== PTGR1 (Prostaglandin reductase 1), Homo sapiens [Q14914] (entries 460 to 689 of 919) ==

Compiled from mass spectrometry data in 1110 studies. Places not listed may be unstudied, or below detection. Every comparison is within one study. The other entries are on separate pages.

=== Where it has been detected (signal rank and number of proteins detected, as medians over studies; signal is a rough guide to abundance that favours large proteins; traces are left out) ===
- thrombus	no. 1200 of 2300 (1 study)
- sensorimotor cortex	no. 1400 of 3200 (1 study)
- bronchial epithelial cells (Homo sapiens with Severe acute respiratory syndrome coronavirus 2)	no. 1900 of 5400 (1 study)
- iPSC-derived podocytes	no. 1500 of 3400 (1 study)
- THP-1 macrophages (Homo sapiens with Vaccinia virus)	no. 2200 of 7200 (1 study)
- hippocampal graft (Homo sapiens with Mus musculus)	no. 2200 of 7600 (1 study)
- Panc-1 cells	no. 1900 of 5600 (8 studies, middle half 1400 to 2100)
- teratoma	no. 1500 of 3400 (1 study)
- H226 cells	no. 1500 of 3100 (1 study)
- entorhinal cortex	no. 1800 of 4800 (1 study)
- stem cell-derived cerebral organoids	no. 1900 of 5600 (1 study)
- high-grade glioma	no. 1500 of 3500 (2 studies, 1100 to 2000)
- HaCaT cells (Homo sapiens with Human alphaherpesvirus 1)	no. 2000 of 5800 (1 study)
- iPSC-derived neurons	no. 2200 of 6800 (6 studies, 1500 to 4700)
- RERF-LC-KJ cells	no. 1500 of 3300 (1 study)
- ABC-1 cells	no. 1500 of 3300 (1 study)
- C-28/I2 cells	no. 1600 of 3800 (1 study)
- AC16 cells (Homo sapiens with Severe acute respiratory syndrome coronavirus 2)	no. 1700 of 4400 (1 study)
- iPS cells	no. 1700 of 4300 (3 studies, 1600 to 2400)
- MDA-MB-231 cells	no. 1800 of 4700 (27 studies, middle half 1200 to 2200)
- THP-1 macrophages	no. 1800 of 4800 (8 studies, middle half 1400 to 2500)
- AsPC-1 cells	no. 1900 of 5300 (2 studies, 1300 to 2600)
- UPMM3 cells	no. 1500 of 3200 (1 study)
- HAP1 cells	no. 2200 of 7100 (11 studies, middle half 1500 to 2800)
- PC-3 cells	no. 1900 of 5200 (7 studies, 320 to 2600)
- foreskin fibroblasts	no. 1500 of 3000 (3 studies, 1500 to 1600)
- rectal cancer	no. 1700 of 4000 (1 study)
- bile duct	no. 1800 of 4600 (1 study)
- circulating osteoprogenitor cells	no. 1400 of 2900 (1 study)
- bronchial epithelial cells	no. 1600 of 3700 (3 studies, 560 to 1800)
- gastric cancer cell lines	no. 2300 of 7500 (1 study)
- LGG275 astrocytoma cells	no. 2000 of 5300 (1 study)
- HCA2 fibroblasts	no. 1200 of 2000 (1 study)
- NCI-H23 cells	no. 2000 of 5400 (2 studies, 1400 to 2600)
- Panc 10.05 cells	no. 2000 of 5500 (1 study)
- type 1 skeletal muscle fibers	no. 1200 of 1900 (1 study)
- Calu-3 cells	no. 2300 of 7400 (2 studies, 1900 to 2800)
- NB1 cells	no. 2500 of 8300 (2 studies, 2400 to 2600)
- Purkinje cells	no. 1600 of 3400 (1 study)
- breast tumor	no. 1800 of 4400 (6 studies, 1100 to 3100)
- cortical organoids	no. 1900 of 4800 (3 studies, 1100 to 3200)
- 786-O cells	no. 1100 of 1600 (1 study)
- macrophages	no. 1700 of 3900 (1 study)
- fibroblasts	no. 2300 of 6800 (5 studies, 900 to 2800)
- HCT116 cells	no. 2100 of 5600 (30 studies, middle half 1400 to 2900)
- blood platelets	no. 1800 of 4100 (1 study)
- hTERT RPE-1 cells	no. 2400 of 7100 (3 studies, 1200 to 2600)
- UPMD2 cells	no. 1600 of 3200 (1 study)
- CFPAC-1 cells	no. 1300 of 2100 (1 study)
- U2OS cells	no. 2200 of 5900 (16 studies, middle half 1900 to 2900)
- MKN cells	no. 1300 of 2200 (1 study)
- SUIT-2 cells	no. 1300 of 2300 (2 studies, 1100 to 1600)
- epithelial cells	no. 1500 of 2900 (1 study)
- induced neurons	no. 2300 of 6700 (4 studies, 1700 to 3600)
- MV4-11 cells	no. 2400 of 7000 (4 studies, 2100 to 2500)
- SK-BR-3 cells	no. 2100 of 5600 (1 study)
- appendix	no. 1300 of 2000 (1 study)
- iPSC-derived macrophages	no. 1900 of 4500 (4 studies, 1100 to 2300)
- HPNE cells	no. 2000 of 4900 (1 study)
- MelJuSo cells	no. 2300 of 6700 (1 study)
- H9 embryonic stem cells	no. 1900 of 4600 (1 study)
- Huh7 cells (Homo sapiens with MERS coronavirus)	no. 2400 of 6900 (1 study)
- pluripotent stem cells	no. 2200 of 5600 (1 study)
- pancreatic cancer cells	no. 2300 of 6300 (3 studies, 1400 to 2400)
- telencephalic organoids	no. 2200 of 5900 (1 study)
- iPSC-derived cardiomyocyte differentiation culture	no. 1900 of 4400 (1 study)
- skeletal muscle fibers	no. 1400 of 2400 (3 studies, 1000 to 1500)
- testis	no. 2200 of 5700 (1 study)
- H1299 cells	no. 2500 of 7500 (2 studies, 1500 to 3500)
- exocrine pancreas	no. 2200 of 5800 (2 studies, 1900 to 2600)
- cultured adipocytes	no. 2300 of 6000 (1 study)
- RH36 cells	no. 1900 of 4300 (1 study)
- Caki-1 cells	no. 1600 of 2800 (2 studies, 1400 to 1800)
- carotid atherosclerotic plaque	no. 2000 of 4400 (1 study)
- cultured cancer cells	no. 2700 of 8300 (1 study)
- pancreatic tumor stroma	no. 1300 of 1900 (1 study)
- iPSC-derived microglia	no. 2100 of 4800 (4 studies, 790 to 3300)
- WM239A cells	no. 2500 of 7200 (1 study)
- neural stem cell spheroids	no. 1500 of 2600 (1 study)
- iPSC-derived cardioids	no. 2000 of 4600 (1 study)
- sonicate fluid	no. 1600 of 2700 (1 study)
- 1BR3-hTERT cells	no. 2600 of 7400 (1 study)
- OV231 cells	no. 2600 of 7200 (1 study)
- left atrial appendage	no. 1400 of 2200 (1 study)
- induced pluripotent stem cells	no. 2700 of 7700 (15 studies, middle half 2100 to 3000)
- SK-MEL-147 cells	no. 2700 of 8000 (1 study)
- melanoma	no. 2600 of 7300 (3 studies, 1300 to 3000)
- skeletal muscle	no. 1700 of 3000 (9 studies, middle half 970 to 1900)
- SUM159PT cells	no. 2300 of 5600 (5 studies, 1000 to 3800)
- neural progenitor cells	no. 2600 of 7300 (3 studies, 1900 to 4700)
- HepG2 cells	no. 2400 of 6200 (17 studies, middle half 2000 to 2900)
- U-87 MG cells	no. 1700 of 3000 (3 studies, 700 to 1800)
- ACHN cells	no. 1800 of 3400 (1 study)
- pleura	no. 2300 of 5500 (1 study)
- pancreatic tumor epithelium	no. 1700 of 3200 (1 study)
- pancreatic stellate cells	no. 1600 of 2600 (2 studies, 610 to 2600)
- CaOV3 cells	no. 2200 of 5000 (1 study)
- A673 cells	no. 2400 of 5900 (2 studies)
- paraganglioma	no. 1800 of 3500 (1 study)
- right atrial appendage	no. 2000 of 3900 (1 study)
- double-positive cells	no. 2400 of 5800 (1 study)
- craniopharyngioma	no. 1900 of 3600 (1 study)
- platelets	no. 1900 of 3500 (2 studies, 1600 to 2200)
- SNU-C5 cells (Homo sapiens with Escherichia coli)	no. 3000 of 9100 (1 study)
- HUVEC-CS cells	no. 2400 of 5900 (1 study)
- naive pluripotent stem cells	no. 2100 of 4300 (1 study)
- monocyte-derived mature dendritic cells (Homo sapiens with Human alphaherpesvirus 1)	no. 2000 of 3900 (1 study)
- BJ fibroblasts	no. 1600 of 2500 (1 study)
- THP-1 cells	no. 2500 of 6100 (10 studies, middle half 1500 to 2800)
- motor cortex	no. 1800 of 3000 (1 study)
- SW1990 cells	no. 2700 of 7000 (1 study)
- monocyte-derived mature dendritic cells	no. 2000 of 3900 (1 study)
- NT2-D1 cells	no. 2200 of 4800 (1 study)
- neurons	no. 2500 of 5800 (1 study)
- AGS cells	no. 2400 of 5300 (3 studies, 1700 to 3700)
- cardiac microtissue	no. 1900 of 3300 (1 study)
- peripheral blood leukocytes	no. 2100 of 4100 (1 study)
- OECM-1 cells	no. 2700 of 6700 (1 study)
- 293T cells (Homo sapiens with Severe acute respiratory syndrome coronavirus 2)	no. 2900 of 7600 (1 study)
- 293T cells	no. 2900 of 7600 (1 study)
- tumor-associated macrophages	no. 2300 of 4700 (2 studies, 1100 to 3500)
- GP2d cells	no. 2600 of 6200 (1 study)
- CuFi-5 cells	no. 2000 of 3700 (1 study)
- SNU-C5 cells	no. 3000 of 8000 (1 study)
- MEL202 R625G-DEG cells	no. 3000 of 7900 (1 study)
- blood neutrophils	no. 2300 of 4500 (3 studies, 1300 to 2700)
- Caki-2 cells	no. 2000 of 3300 (1 study)
- neuroblastoma cells	no. 2100 of 3800 (1 study)
- NCI-H1650 cells	no. 2000 of 3300 (1 study)
- mature monocyte-derived dendritic cells	no. 2100 of 3800 (1 study)
- colon cancer cells	no. 2700 of 6100 (1 study)
- HPAF-II cells	no. 2400 of 4900 (1 study)
- HFF-1 cells (Homo sapiens with Monkeypox virus)	no. 1900 of 3000 (1 study)
- colorectal adenoma	no. 2500 of 5200 (2 studies, 2100 to 2900)
- 2102Ep cells	no. 2000 of 3200 (1 study)
- CA1 region of hippocampus	no. 2600 of 5300 (1 study)
- oral squamous cell carcinoma	no. 2400 of 4600 (1 study)
- HFF cells infected with parasites (Toxoplasma gondii with Homo sapiens)	no. 2300 of 4000 (1 study)
- SK-MEL-2 cells	no. 2900 of 6600 (1 study)
- mature monocyte-derived dendritic cells (Homo sapiens with human herpesvirus 2)	no. 2200 of 3800 (1 study)
- adipose-derived stem cells	no. 2000 of 3100 (1 study)
- SU.86.86 cells	no. 3200 of 7900 (1 study)
- mature monocyte-derived dendritic cells (Homo sapiens with human herpesvirus 1)	no. 2200 of 3800 (1 study)
- SW48 cells	no. 2100 of 3400 (1 study)
- H441 cells	no. 3200 of 7700 (2 studies, 3000 to 3400)
- ECRF24 cells	no. 2100 of 3300 (1 study)
- D283 Med cells	no. 3500 of 9600 (1 study)
- monocyte-derived mature dendritic cells (Homo sapiens with Human alphaherpesvirus 2)	no. 2300 of 3900 (1 study)
- pluripotent stem cell-derived neurons	no. 2400 of 4100 (1 study)
- differentiated neural progenitor cells	no. 2900 of 5900 (1 study)
- OVSAHO cells	no. 2600 of 5000 (1 study)
- prostate tumor orthograft (Homo sapiens with Mus musculus)	no. 2000 of 3000 (1 study)
- skull	no. 2400 of 4200 (2 studies, 1400 to 3500)
- MFM223 and MDA-MB-231 cells	no. 3100 of 6900 (1 study)
- SK-N-SH cells (Homo sapiens with Severe acute respiratory syndrome coronavirus 2)	no. 2600 of 4600 (1 study)
- HEK293 cells	no. 3200 of 7000 (19 studies, middle half 2100 to 3700)
- temporal artery	no. 2500 of 4200 (1 study)
- RCC4 cells	no. 3100 of 6300 (1 study)
- HL-60 cells	no. 2400 of 3800 (1 study)
- ES-2 cells	no. 2700 of 4800 (1 study)
- LPS141 cells	no. 3300 of 6600 (1 study)
- TIG-3 cells	no. 3300 of 6700 (1 study)
- neutrophils	no. 2600 of 4100 (2 studies, 2200 to 3000)
- 143B cells	no. 2800 of 4500 (1 study)
- fibroblasts (Homo sapiens with Human betaherpesvirus 5)	no. 3400 of 6900 (1 study)
- EA.hy926 cells	no. 3700 of 7900 (2 studies, 3200 to 4100)
- perirhinal cortex	no. 2900 of 4900 (1 study)
- A375 cells	no. 3300 of 6100 (8 studies, middle half 2800 to 4800)
- Mast97 cells	no. 4000 of 8700 (1 study)
- BeWo b30 cells	no. 2700 of 4000 (1 study)
- SK-N-BE(2) cells	no. 3500 of 6600 (2 studies, 3300 to 3700)
- stem cell-derived islets	no. 3000 of 4700 (1 study)
- 1321N1 cells	no. 4600 of 11000 (1 study)
- THP-1 cells (Homo sapiens with Semliki Forest virus)	no. 3100 of 4900 (1 study)
- EGI-1 cells	no. 3400 of 5800 (1 study)
- Mono-Mac-6 cells	no. 3500 of 6000 (1 study)
- skull bone marrow	no. 3000 of 4300 (1 study)
- HT-1080 cells	no. 4300 of 8500 (2 studies, 2500 to 6000)
- SH-SY5Y cells	no. 4200 of 8400 (7 studies, 2200 to 6100)
- Hep3B2.1-7 cells	no. 3700 of 6600 (1 study)
- MD55A3 cells	no. 4100 of 7700 (1 study)
- temporal cortex	no. 3400 of 5300 (1 study)
- ovarian clear cell carcinoma cells	no. 3700 of 6100 (1 study)
- ERα-CALUX cells	no. 3300 of 4700 (1 study)
- proximal tubular epithelial cells	no. 3800 of 6400 (1 study)
- leukemic stem/progenitor cells	no. 4200 of 7800 (1 study)
- mobilized peripheral blood CD34+ cells	no. 4400 of 8300 (1 study)
- TT cells	no. 4400 of 8100 (1 study)
- EBC-1 cells	no. 4100 of 7100 (1 study)
- KBM-7 cells	no. 4300 of 7500 (1 study)
- KYSE-270 cells	no. 4600 of 8300 (1 study)
- A375R cells	no. 3900 of 5600 (1 study)
- QBI-293 cells	no. 4400 of 7000 (1 study)
- U937 cells	no. 4600 of 7300 (1 study)
- KCNR cells	no. 5700 of 8700 (1 study)
- MAST109 cells	no. 6100 of 8700 (1 study)

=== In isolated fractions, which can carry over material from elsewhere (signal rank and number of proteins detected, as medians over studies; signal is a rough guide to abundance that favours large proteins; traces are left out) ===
- MHCCLM3 cells, extracellular vesicles	no. 41 of 1500 (1 study)
- primary hepatocytes, culture medium	no. 39 of 870 (1 study)
- MHCC97L cells, extracellular vesicles	no. 53 of 1500 (1 study)
- A549 cells, cytosol (Homo sapiens with Influenza A virus)	no. 34 of 240 (1 study)
- liver, S9 fraction	no. 65 of 850 (1 study)
- gastric mucus, mucus	no. 80 of 970 (1 study)
- MHCC97L cells, culture medium	no. 96 of 1100 (1 study)
- A549 cells, cytosol	no. 45 of 210 (1 study)
- liver, RIPA-soluble fraction	no. 160 of 2200 (1 study)
- HepaRG cells, culture medium	no. 56 of 260 (1 study)
- H2228 cells, culture medium	no. 140 of 1300 (1 study)
- T98G cells, culture medium	no. 100 of 450 (1 study)
- fibroblasts, cytosol	no. 380 of 6100 (1 study)
- fibroblasts, cytosol (Homo sapiens with Murine respirovirus)	no. 390 of 5900 (1 study)
- blood, depleted of abundant proteins	no. 130 of 710 (1 study)
- retina, lysis buffer extract	no. 360 of 4400 (1 study)
- liver, mitochondria	no. 120 of 520 (1 study)
- pancreatic stellate cells, culture medium	no. 250 of 2100 (1 study)
- HBEC34-KT cells, culture medium	no. 390 of 5000 (1 study)
- seminal plasma, extracellular vesicles	no. 280 of 2200 (1 study)
- A549 cells, culture medium	no. 320 of 2900 (2 studies, 140 to 510)
- salivary pellicle, pellicle	no. 130 of 450 (1 study)
- Caco-2 cells, culture medium	no. 290 of 2000 (1 study)
- MIA PaCa-2 cells, soluble fraction	no. 300 of 2000 (1 study)
- BEAS-2B cells, cytoplasm	no. 420 of 3800 (1 study)
- liver, low-speed pellet	no. 410 of 3600 (1 study)
- engineered vascular tissue, soluble extract	no. 650 of 8100 (1 study)
- kidney organoids, extracellular matrix	no. 480 of 3500 (1 study)
- spinal microtissues, culture medium	no. 230 of 830 (1 study)
- RKO cells, culture medium	no. 380 of 2200 (1 study)
- lung cancer cell lines, culture medium	no. 540 of 4100 (1 study)
- OE21 cells, culture medium	no. 300 of 1200 (1 study)
- hippocampus, RIPA buffer extract	no. 560 of 4200 (1 study)
- urine, extracellular vesicles	no. 370 of 1700 (5 studies, 180 to 620)